## RAB17, Ras-related protein Rab-17, Homo sapiens

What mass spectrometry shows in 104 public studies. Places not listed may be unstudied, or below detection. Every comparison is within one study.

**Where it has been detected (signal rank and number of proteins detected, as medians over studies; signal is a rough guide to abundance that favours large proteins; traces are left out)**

* induced hepatocytes: #990 of 5900 (1 study)
* 1411H cells: #1200 of 2100 (1 study)
* liver spheroids: #2200 of 5900 (1 study)
* hepatocytes: #2200 of 4800 (4 studies, 1900 to 2800)
* OV231 cells: #2700 of 7200 (1 study)
* hepatocyte-like cells: #1800 of 3300 (1 study)
* jejunal enterocytes: #2500 of 6200 (1 study)
* kidney: #2300 of 4500 (3 studies, 1600 to 2400)
* ChiPS4 cells: #2200 of 3900 (1 study)
* HepG2 cells: #3200 of 7900 (8 studies, middle half 2500 to 4100)
* MDA-MB-415 cells: #2300 of 4000 (1 study)
* HT-1080 cells: #3400 of 8200 (1 study)
* HCC1937 cells: #2400 of 4100 (1 study)
* brain: #2400 of 3800 (1 study)
* liver: #2800 of 4900 (13 studies, middle half 2200 to 3100)
* primary hepatocytes: #3000 of 5400 (2 studies, 2700 to 3300)
* mammary xenograft tumor (Homo sapiens with Mus musculus): #3700 of 8100 (1 study)
* hepatocyte spheroids: #2500 of 3700 (1 study)
* intestinal organoid monolayers (Homo sapiens with microbial community): #3400 of 6300 (1 study)
* MCF7 cells: #3700 of 7800 (7 studies, 69 to 6200)
* embryonic stem cells: #3600 of 7000 (2 studies, 3000 to 4100)
* patient-derived tumoroids: #3500 of 6600 (1 study)
* kidney cortex: #3400 of 6200 (1 study)
* TT cells: #3900 of 8100 (1 study)
* LS174T cells: #3300 of 6000 (1 study)
* LNCaP AI cells: #3500 of 6700 (1 study)
* DLD-1 cells: #4100 of 8900 (3 studies, 2800 to 4400)
* MDA-MB-231 cells: #3500 of 6400 (3 studies, 3000 to 6300)
* embryoid bodies: #4400 of 9500 (1 study)
* iPSC-derived cardiomyocyte differentiation culture: #3000 of 4400 (1 study)
* Huh7 cells: #4400 of 9800 (3 studies, 560 to 7100)
* jejunal mucosa: #3600 of 6400 (1 study)
* LNCaP cells: #4000 of 7700 (2 studies, 3900 to 4200)
* OVCAR-3 cells: #4300 of 8700 (2 studies, 2800 to 5800)
* anterior lens capsule: #3400 of 5500 (1 study)
* T47D cells: #3400 of 5300 (2 studies, 2100 to 4800)
* induced pluripotent stem cells: #4200 of 7900 (7 studies, 2400 to 5000)
* 22Rv1 cells: #4000 of 7000 (2 studies, 3800 to 4200)
* kidney tubulointerstitium: #4000 of 6800 (1 study)
* prostate cancer cells: #4800 of 9600 (1 study)
* hESC-derived organoids: #4200 of 7200 (1 study)
* VCaP cells: #4200 of 7100 (1 study)
* K029A cells: #4000 of 6600 (1 study)
* PEO1 cells: #4000 of 6300 (1 study)
* metastatic pancreatic ductal adenocarcinoma tumor: #4400 of 7000 (1 study)
* pancreatic neuroendocrine neoplasm: #4400 of 7000 (1 study)
* SW620 cells: #4500 of 7200 (2 studies, 4300 to 4800)
* SW1463 cells: #5000 of 8600 (1 study)
* SW480 cells: #4900 of 7900 (1 study)
* LS180 cells: #5700 of 11000 (1 study)
* MDA-MB-468 cells: #4600 of 6700 (1 study)
* HT-29 cells: #5500 of 9400 (2 studies, 4800 to 6100)
* SK-MEL-2 cells: #5200 of 8000 (1 study)
* SU.86.86 cells: #5200 of 7900 (1 study)
* BT-20 cells: #5300 of 8100 (1 study)
* foreskin fibroblasts: #5600 of 8800 (1 study)
* HCT116 cells: #5100 of 7400 (3 studies, 3000 to 5800)
* SK-MEL-28 cells: #6300 of 11000 (1 study)
* NCI-H660 cells: #6000 of 9500 (1 study)
* trophectoderm-like cells: #6000 of 8600 (1 study)
* HEK293 cells: #7400 of 11000 (1 study)

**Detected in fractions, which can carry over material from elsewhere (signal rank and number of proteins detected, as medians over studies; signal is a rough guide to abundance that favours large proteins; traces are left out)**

* amniotic fluid, extracellular vesicles: #870 of 4100 (2 studies, 700 to 1000)

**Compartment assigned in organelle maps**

* Golgi apparatus, including endosome and lysosome: HCC827 cells, MCF7 cells, NCI-H322 cells
* cytosol (UniProt gives recycling endosome membrane and melanosome): SGBS adipocytes, SGBS preadipocytes

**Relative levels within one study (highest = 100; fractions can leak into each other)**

* endometrium cancer cell lines 100, large intestine cancer cell lines 60, stomach cancer cell lines 42, breast cancer cell lines 40, down to bone cancer cell lines 8
* SK-BR-3 cells 100, MCF7 cells 61, LCC2 cells 60, HCC1187 cells 56, down to BT-549 cells 25
* T47D cells 100, HCC1419 cells 94, MCF7 cells 49, BT-20 cells 49, down to SUM149PT cells 26
* SUM185PE cells 100, MDA-MB-453 cells 75, MDA-MB-468 cells 68, HCC2157 cells 47, down to BT-549 cells 32
* hepatocytes 100
* embryonic stem cells 100, embryoid bodies 84, foreskin fibroblasts 52
* TT cells 100, SU.86.86 cells 34
* stromal vascular fraction 100, white adipose tissue 74, adipocytes 30
* HuH-6 cells 100, Hep3B cells 54, HepG2 cells 13, Huh7 cells 11
* Huh-6 cells 100, Hep3B cells 54, HepG2 cells 13, Huh7 cells 11, down to PH5CM-LTb1 cells 2

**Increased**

* 22Rv1 prostate cancer cells vs benign RWPE-1 cells, both in MEM — human 22Rv1 prostate cancer cells vs human RWPE-1 benign prostate epithelial cells — 2.5× (n=3)
* DAP5 shRNA knockdown vs non-targeting shRNA — human H9 embryonic stem cells grown on Matrigel after passage on mouse feeder fibroblasts — 5.2× (n=4)
* HNF4A DNA-binding domain deletion vs wild type, at day 9 — hepatic progenitor cells (day 9 of differentiation) derived from human embryonic stem cells — 1.8× (n=4)
* HNF4A SUMO consensus motif mutant (K365R, D367A) vs wild type, at day 9 — hepatic progenitor cells (day 9 of differentiation) derived from human embryonic stem cells — 2.3× (n=4)
* induced hepatocytes vs iPSCs, both control — induced hepatocytes differentiated from human iPSCs in culture vs human induced pluripotent stem cells — 7.5× (n=5)
* day 4 of differentiation vs day 0 iPSCs — human Ff-I01 iPSCs differentiated into hepatocyte-like cells in 2D culture — 4.7× (n=2)
* day 7 of differentiation vs day 0 iPSCs — human Ff-I01 iPSCs differentiated into hepatocyte-like cells in 2D culture — 14× (n=3)
* day 9 of differentiation vs day 0 iPSCs — human Ff-I01 iPSCs differentiated into hepatocyte-like cells in 2D culture — 21× (n=3)
* day 11 of differentiation vs day 0 iPSCs — human Ff-I01 iPSCs differentiated into hepatocyte-like cells in 2D culture — 19× (n=3); this study has 3 more such comparisons
* PUM2 siRNA vs non-targeting siRNA — human KGN granulosa tumor cells — 1.7× (n=3)
* LNCaP prostate cancer cells vs benign RWPE-1 cells, both in MEM — human LNCaP prostate cancer cells vs human RWPE-1 benign prostate epithelial cells — 2.6× (n=3)
* RMC-7977 (168 h) vs DMSO — human PANC-1 pancreatic cancer cells — quantified only in RASi 168 h (n=3)
* compound T (48 h) vs DMSO — human PC3 cells — 1.6× (n=3)
* olaparib plus abiraterone (24 h) vs untreated — patient-derived organoids from metastatic prostate cancer (line B110L) — 2.9× (n=2)
* olaparib plus abiraterone vs olaparib alone (24 h) — patient-derived organoids from metastatic prostate cancer (line B110L) — 2.1× (n=2)

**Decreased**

* term vs second trimester gestation — extracellular vesicles isolated from human amniotic fluid — 1.7× (n=6)
* embryoid bodies vs iPSCs — embryoid bodies differentiated from human hi12 iPSCs vs human hi12 induced pluripotent stem cells — 6.3× (n=3)
* PNPLA3-I148M vs wild-type PNPLA3 — human Hep3B hepatoma cells with endogenous PNPLA3 (HiBiT-tagged) — 1.4× (n=8)
* PNPLA3-I148M vs wild-type PNPLA3, both treated with oleic acid for 16 h — human Hep3B hepatoma cells with endogenous PNPLA3 (HiBiT-tagged) — 1.3× (n=8)
* HNF4A DNA-binding domain deletion vs wild type, at day 16 — immature hepatocytes (day 16 of differentiation) derived from human embryonic stem cells — 4.4× (n=4)
* day 1 vs day 0 of neuronal differentiation — H9 human embryonic stem cells differentiating into induced neurons by NGN2 induction — 2.7× (n=2)
* day 2 vs day 0 of neuronal differentiation — H9 human embryonic stem cells differentiating into induced neurons by NGN2 induction — 8.5× (n=2)
* day 4 vs day 0 of neuronal differentiation — H9 human embryonic stem cells differentiating into induced neurons by NGN2 induction — 31× (n=2)
* day 6 vs day 0 of neuronal differentiation — H9 human embryonic stem cells differentiating into induced neurons by NGN2 induction — 60× (n=2); this study has 3 more such comparisons
* iPSC 201B7 vs parental dermal fibroblasts — human induced pluripotent stem cells 201B7 vs human dermal fibroblasts HDF1388 in culture — 2× (n=3)
* chronic BRAF-inhibitor resistant vs parental, both DMSO-treated — human K029A melanoma cells — 2.5× (n=3)
* hepatocellular carcinoma tumor vs adjacent non-tumor tissue — liver tissue from patients with hepatocellular carcinoma — 2.7× (n=124)
* hepatocellular carcinoma tumor vs matched adjacent non-tumor tissue — liver tissue of hepatocellular carcinoma patients — 1.7× (n=8)
* hepatocellular carcinoma tumor vs adjacent non-tumorous liver — immune cell-depleted cell pellets (tumor, hepatocyte and stromal cells) from liver tissue of patients with hepatocellular carcinoma — 2.2× (n=29)
* squamous cell carcinoma vs adenocarcinoma — early-stage non-small cell lung cancer tumours — 2× (n=32)
* long-term estrogen-deprived (LTED) vs parental, both serum-starved and unstimulated — human MCF7 breast cancer cells — 1.7× (n=3)
* cisplatin-resistant vs cisplatin-sensitive — human MDA-MB-231 triple-negative breast cancer cells — 1.7× (n=3)
* 5 uM brequinar (7 days) vs DMSO — human PaTu-8902 pancreatic cancer cells — 1.3× (n=3)
* PC3 prostate cancer cells vs benign RWPE-1 cells, both in MEM — human PC3 prostate cancer cells vs human RWPE-1 benign prostate epithelial cells — quantified only in RWPE-1 MEM (n=3)

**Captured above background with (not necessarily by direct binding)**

* basolateral biotinylated pull-down vs non-biotinylated background — NeutrAvidin pull-downs from polarized human T84 cell monolayers on transwell inserts — 2.3× (n=4)

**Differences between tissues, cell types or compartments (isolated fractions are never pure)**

* primary adipocytes vs stromal vascular fraction — Homo sapiens — 2.7× lower (n=7)
* foreskin fibroblasts vs HS980 embryonic stem cells — Homo sapiens — 1.9× lower (n=3)
* hepatic stellate cells vs hepatocytes — Homo sapiens — quantified only in Hepatocytes (n=3)
* liver sinusoidal endothelial cells vs hepatocytes — Homo sapiens — quantified only in Hepatocytes (n=3)